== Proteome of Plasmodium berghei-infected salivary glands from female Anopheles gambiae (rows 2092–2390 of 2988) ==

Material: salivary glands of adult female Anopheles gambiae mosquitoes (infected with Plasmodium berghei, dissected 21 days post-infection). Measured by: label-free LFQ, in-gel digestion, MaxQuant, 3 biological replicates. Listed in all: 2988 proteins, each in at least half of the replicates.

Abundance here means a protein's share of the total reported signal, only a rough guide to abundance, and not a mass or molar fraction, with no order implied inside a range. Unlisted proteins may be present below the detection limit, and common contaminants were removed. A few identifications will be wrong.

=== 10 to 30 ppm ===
unspecified product (AGAP000017)
transcription initiation factor TFIID subunit 9 / adenylate kinase (AGAP000272)
unspecified product (AGAP000385)
5-hydroxyisourate hydrolase (AGAP000415)
diacylglycerol kinase (ATP dependent) (AGAP000519)
histone deacetylase 6/10 (AGAP000532)
unspecified product (AGAP000711)
NADH dehydrogenase (ubiquinone) 1 alpha subcomplex, assembly factor 1 (AGAP000842)
Protein-tyrosine sulfotransferase (AGAP000900)
inositol hexakisphosphate/diphosphoinositol-pentakisphosphate kinase (AGAP000926)
unspecified product (AGAP000932)
unspecified product (AGAP001053)
C-myc promoter-binding protein (AGAP001102)
D-amino-acid oxidase (AGAP001116)
regulator of nonsense transcripts 1 (AGAP001133)
28S ribosomal protein S30, mitochondrial (AGAP001134)
L-caldesmon (AGAP001261)
ubiquitin fusion degradation protein 1 (AGAP001307)
unspecified product (AGAP001322)
unspecified product (AGAP001368)
serine protease inhibitor (serpin) 11 (AGAP001377)
tetracycline transporter (AGAP001391)
RIO kinase 2 (AGAP001526)
39S ribosomal protein L1, mitochondrial (AGAP001738)
unspecified product (AGAP001746)
fatty acid transporter protein 1 (AGAP001763)
N-myristoyl transferase (AGAP001804)
phosphatidic acid phosphatase type 2 domain-containing protein 1B (AGAP001941)
unspecified product (AGAP002024)
fermitin family homolog 2 (AGAP002054)
cell cycle progression (AGAP002067)
deoxyhypusine monooxygenase (AGAP002129)
calcium/calmodulin-dependent protein kinase kinase (AGAP002250)
choline-phosphate cytidylyltransferase (AGAP002263)
protein phosphatase 2C homolog 2/3 (AGAP002266)
negative elongation factor A (AGAP002290)
cytochrome P450 (AGAP002418)
tyrosine-protein phosphatase non-receptor type 11 (AGAP002438)
39S ribosomal protein L27, mitochondrial (AGAP002470)
unspecified product (AGAP002527)
glucose dehydrogenase (acceptor) (AGAP002557)
hormone-sensitive lipase (AGAP002567)
apolipoprotein D (AGAP002594)
septin 2 (AGAP002645)
solute carrier family 25 (AGAP002704)
gephyrin (AGAP002800)
unspecified product (AGAP002807)
3-oxoacyl-(acyl-carrier-protein) synthase II (AGAP002809)
cytochrome P450 (AGAP002862)
pre-mRNA-splicing factor CDC5/CEF1 (AGAP002954)
splicing factor U2AF 35 kDa subunit (AGAP002956)
p21-activated kinase 1 (AGAP002986)
AP-3 complex subunit beta (AGAP003035)
mitochondrial dicarboxylate carrier (AGAP003073)
yellow protein (AGAP003095)
serine/threonine-protein kinase (AGAP003158)
unspecified product (AGAP003174)
mitogen-activated protein kinase kinase 4 (AGAP003365)
RNA-binding protein 16 (AGAP003369)
RUN and FYVE domain-containing 2 (AGAP003431)
CDP-diacylglycerol--inositol 3-phosphatidyltransferase (AGAP003478)
alpha-2-macroglobulin receptor-associated protein (AGAP003521)
transportin-3 (AGAP003576)
mannosyl-oligosaccharide alpha-1,2-mannosidase (AGAP003884)
olypyrimidine tract-binding protein 2 (AGAP003945)
unspecified product (AGAP003976)
low molecular weight phosphotyrosine protein phosphatase (AGAP004079)
unspecified product (AGAP004088)
28S ribosomal protein S5, mitochondrial (AGAP004091)
Xaa-Pro aminopeptidase (AGAP004109)
unspecified product (AGAP004110)
RNA-binding protein PNO1 (AGAP004145)
Integrin alpha-ps (AGAP004303)
unspecified product (AGAP004310)
unspecified product (AGAP004345)
phosphatidylinositol transfer protein, beta like (AGAP004469)
unspecified product (AGAP004494)
tubulin-specific chaperone D (AGAP004782)
unspecified product (AGAP004892)
galectin 3, peroxin 23 (AGAP004934)
unspecified product (AGAP004983)
unspecified product (AGAP005042)
E3 ubiquitin-protein ligase LRSAM1 (AGAP005053)
3-5 exonuclease domain-containing protein (AGAP005155)
exosome complex exonuclease DIS3/RRP44 (AGAP005191)
translation initiation factor eIF-2B subunit gamma (AGAP005210)
facilitated glucose transporter (solute carrier family 2) (AGAP005237)
protein phosphatase (AGAP005270)
guanine deaminase (AGAP005282)
unspecified product (AGAP005325)
nonsense-mediated mRNA decay protein (AGAP005375)
vitellogenic carboxypeptidase-like protein (AGAP005434)
28S ribosomal protein S15, mitochondrial (AGAP005615)
Uncharacterized protein C45G9.7 (AGAP005623)
DnaJ homolog subfamily C member 13 (AGAP005771)
chloride channel (AGAP005777)
hydroxymethylglutaryl-CoA synthase (AGAP005847)
four way stop (AGAP005853)
autophagy related gene (AGAP005910)
FGGY-family pentulose kinase (AGAP005956)
target of Myb-like protein 2 (AGAP006097)
C-type lectin (CTL) (AGAP006267)
misshapen/NIK-related kinase (AGAP006340)
ATP-binding cassette transporter (ABC transporter) family B member 4 (AGAP006364)
cyanogenic beta-glucosidase (AGAP006422)
COP9 signalosome complex subunit 3 (AGAP006445)
myosin V (AGAP006479)
histone deacetylase 1/2 (AGAP006511)
integrin-linked kinase (AGAP006573)
ATP-dependent RNA helicase A (AGAP006599)
unspecified product (AGAP006601)
mitotic spindle assembly checkpoint protein MAD1 (AGAP006632)
unspecified product (AGAP006645)
carboxylesterase (AGAP006727)
NAD kinase domain-containing protein 1 (AGAP006767)
Ras-related protein Rab-8A (AGAP006873)
unspecified product (AGAP006901)
Protein TRS85-like protein (AGAP006965)
unspecified product (AGAP007061)
collagen type IV alpha-3-binding protein (AGAP007093)
unspecified product (AGAP007143)
alpha-1,3-mannosyltransferase (AGAP007168)
protein flightin (AGAP007249)
28S ribosomal protein S22, mitochondrial (AGAP007519)
unspecified product (AGAP007570)
monolysocardiolipin acyltransferase (AGAP007599)
STE20-related kinase adapter protein alpha isoform 1 (AGAP007805)
laminin, alpha 1/2 (AGAP007849)
paired amphipathic helix protein Sin3a (AGAP007892)
sphingomyelin phosphodiesterase 2 (AGAP008053)
RNA-splicing ligase RtcB homolog (AGAP008147)
unspecified product (AGAP008180)
cytochrome P450 (AGAP008209)
elongator complex protein 3 (AGAP008300)
Pyruvate dehyrogenase phosphatase catalytic subunit 1 (AGAP008349)
unspecified product (AGAP008827)
galectin 1 (AGAP008844)
conserved oligomeric Golgi complex component 4 (AGAP008875)
unspecified product (AGAP009037)
deoxyribose-phosphate aldolase (AGAP009161)
elongation factor Ts, mitochondrial (AGAP009234)
engulfment and cell motility protein (AGAP009236)
Piezo-type mechanosensitive ion channel component (AGAP009276)
pre-rRNA-processing protein TSR1 (AGAP009438)
methuselah receptor 3 (AGAP009453)
unspecified product (AGAP009643)
2-oxo-4-hydroxy-4-carboxy-5-ureidoimidazoline decarboxylase (AGAP009648)
unspecified product (AGAP009693)
vacuolar protein sorting 52 (AGAP009739)
unspecified product (AGAP009828)
COP9 signalosome subunit 4 (AGAP009834)
unspecified product (AGAP009887)
juvenile hormone esterase binding protein (AGAP009891)
prolactin regulatory element-binding protein (AGAP009942)
serine/threonine-protein kinase 24/25/MST4 (AGAP009961)
Brix domain-containing protein (AGAP009968)
phospholipid-translocating ATPase (AGAP010026)
TORC1 growth control complex subunit Kog1 (AGAP010035)
DNA-directed RNA polymerases I, II, and III subunit RPABC1 (AGAP010064)
echinoid (AGAP010186)
calumenin (AGAP010392)
SWI/SNF related, matrix associated, actin dependent regulator of chromatin (AGAP010462)
Lipoyl synthase, mitochondrial (AGAP010568)
pre-rRNA-processing protein IPI1 (AGAP010574)
ANK_REP_REGION domain-containing protein (AGAP010677)
unspecified product (AGAP010690)
ATP-dependent RNA helicase DDX24/MAK5 (AGAP010702)
unspecified product (AGAP010805)
Thioester-containing protein 1 (AGAP010815)
unspecified product (AGAP011202)
unspecified product (AGAP011248)
Protein flightless-1 (AGAP011292)
Arrestin kurtz-like (AGAP011360)
ubiquitin-protein ligase E3 C (AGAP011474)
phospholipid-transporting ATPase (AGAP011483)
septin (AGAP011532)
unspecified product (AGAP011583)
alpha-N-acetylglucosaminidase (AGAP011750)
protein farnesyltransferase/geranylgeranyltransferase type-1 subunit alpha (AGAP011767)
unspecified product (AGAP011771)
translation initiation factor 2D (AGAP011804)
mitochondrial uncoupling protein (AGAP011839)
UDP-N-acetyl-alpha-D-galactosamine:polypeptide N-acetylgalactosaminyltransferase 20 (AGAP011984)
39S ribosomal protein L21, mitochondrial (AGAP012030)
sphingolipid delta-4 desaturase (AGAP012111)
unspecified product (AGAP012190)
structure-specific recognition protein 1 (AGAP012335)
polypeptide N-acetylgalactosaminyltransferase (AGAP012414)
BCS1 (mitochondrial chaperone) homolog family member (AGAP012809)
unspecified product (AGAP013136)
unspecified product (AGAP013262)
unspecified product (AGAP028510)
leucine-rich repeat flightless-interacting protein 2 (AGAP029050)
unspecified product (AGAP029450)
unspecified product (AGAP029549)
Mitogen-activated protein kinase (AGAP029555)
unspecified product (AGAP029647)
unspecified product (AGAP029913)
protein transport protein SEC31, putative (PBANKA_0311000) from Plasmodium berghei
kinesin-X3, putative (PBANKA_0609500) from Plasmodium berghei
BFR1 domain-containing protein, putative (PBANKA_1116800) from Plasmodium berghei
proliferating cell nuclear antigen 1, putative (PBANKA_1137900) from Plasmodium berghei
glutaminyl-peptide cyclotransferase, putative (PBANKA_1310700) from Plasmodium berghei
eukaryotic translation initiation factor 3 subunit A, putative (PBANKA_1428700) from Plasmodium berghei
thioredoxin peroxidase 2, putative (PBANKA_1430800) from Plasmodium berghei
polyadenylate-binding protein 1, putative (PBANKA_1439200) from Plasmodium berghei
T-complex protein 1 subunit gamma, putative (PBANKA_1444100) from Plasmodium berghei
ADP-ribosylation factor GTPase-activating protein 1, putative (PBANKA_1457800) from Plasmodium berghei
pH-sensitive chloride channel 2 (pHCl-2)
V-type proton ATPase subunit F (Vha14)

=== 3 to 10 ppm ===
NAD+ synthase (glutamine-hydrolysing) (AGAP000112)
unspecified product (AGAP000126)
unspecified product (AGAP000142)
unspecified product (AGAP000238)
mitogen-activated protein kinase kinase 3 (AGAP000310)
facilitated glucose transporter (solute carrier family 2) (AGAP000394)
prostaglandin reductase 1 (AGAP000414)
unspecified product (AGAP000576)
unspecified product (AGAP000585)
mitogen-activated protein kinase kinase 1 (AGAP001103)
unspecified product (AGAP001150)
synaptosomal-associated protein, 23kDa (AGAP001394)
forkhead box protein A2, hepatocyte nuclear factor 3-beta (AGAP001671)
unspecified product (AGAP001780)
p21-activated kinase 1 (AGAP001790)
phosphatidylinositol phospholipase C, beta (AGAP001936)
ATP-binding cassette transporter (ABC transporter) family G member 13 (AGAP002050)
vacuolar protein sorting 39 (AGAP002498)
serine/threonine-protein phosphatase 4 regulatory subunit 2 (AGAP002501)
integrator complex subunit 3 (AGAP002539)
MICOS complex subunit (AGAP002788)
vacuolar protein sorting-associated protein 33A (AGAP003203)
atrial natriuretic peptide receptor A (AGAP003283)
unspecified product (AGAP003540)
unspecified product (AGAP003559)
rRNA biogenesis protein RRP5 (AGAP003595)
cullin 2 (AGAP003605)
transcription elongation factor SPT6 (AGAP003619)
unspecified product (AGAP003981)
U3 small nucleolar RNA-associated protein 22 (AGAP003992)
unspecified product (AGAP004017)
unspecified product (AGAP004384)
diphthine synthase (AGAP004412)
tRNA (guanine-N(7)-)-methyltransferase (AGAP004752)
ornithine--oxo-acid transaminase (AGAP004793)
Uridine kinase (AGAP005209)
ADP-ribosylation factor-like protein 2 (AGAP005267)
ATP-dependent RNA helicase DDX20 (AGAP005391)
unspecified product (AGAP005812)
coiled-coil domain-containing protein 6 (AGAP005883)
Tumor susceptibility 101 protein (AGAP005934)
molybdenum cofactor biosynthesis protein (AGAP006072)
nucleolar protein 15 (AGAP006090)
nucleosome-remodeling factor subunit BPTF (AGAP006133)
venom allergen (AGAP006420)
Gryzun (AGAP006517)
Protein rogdi (AGAP006653)
28S ribosomal protein S35, mitochondrial (AGAP006802)
protein-tyrosine phosphatase (AGAP007130)
N-acetylneuraminate lyase (AGAP007700)
unspecified product (AGAP007717)
ATP-dependent RNA helicase DDX23/PRP28 (AGAP007825)
cytochrome P450 (AGAP008020)
unspecified product (AGAP008254)
signal transducing adaptor molecule (AGAP008494)
phosphotyrosyl phosphatase activator protein (AGAP008652)
semaphorin 6 (AGAP008656)
unspecified product (AGAP008859)
unspecified product (AGAP008873)
Reticulon 4 interacting protein 1 (AGAP009178)
ATP-dependent RNA helicase DDX47/RRP3 (AGAP009808)
unspecified product (AGAP010320)
myo-inositol-1(or 4)-monophosphatase (AGAP010463)
Tyrosine-protein kinase (AGAP010710)
unspecified product (AGAP010723)
unspecified product (AGAP011104)
Alpha-1,2-mannosyltransferase (AGAP011324)
28 kDa heat-and acid-stable phosphoprotein (AGAP011521)
Protein kinase protein (AGAP011776)
CLIP-domain serine protease (AGAP011780)
platelet-activating factor acetylhydrolase IB subunit alpha (AGAP011849)
28S ribosomal protein S31, mitochondrial (AGAP011931)
RNA polymerase-associated protein RTF1 (AGAP012057)
nuclear pore complex protein Nup85 (AGAP012362)
pre-mRNA-splicing factor SYF1 (AGAP012369)
tRNA (uracil-5-)-methyltransferase (AGAP012408)
ATP-binding cassette transporter (ABC transporter) family G member 7 (AGAP029500)
WAS protein family (AGAP029505)
unspecified product (AGAP029533)
unspecified product (AGAP029616)
unspecified product (AGAP029733)
Acyl-coenzyme A oxidase (AGAP029758)
Glutathione S-transferase (GstS1)
dipeptidyl aminopeptidase 1, putative (PBANKA_0931300) from Plasmodium berghei
proteasome subunit beta type-2, putative (PBANKA_1334100) from Plasmodium berghei
glycerol kinase, putative (PBANKA_1364300) from Plasmodium berghei
ras-related protein Rab-11A (PBANKA_1418900) from Plasmodium berghei
cAMP-dependent protein kinase regulatory subunit, putative (PBANKA_1438000) from Plasmodium berghei
thioredoxin-like associated protein 1, putative (PBANKA_1444800) from Plasmodium berghei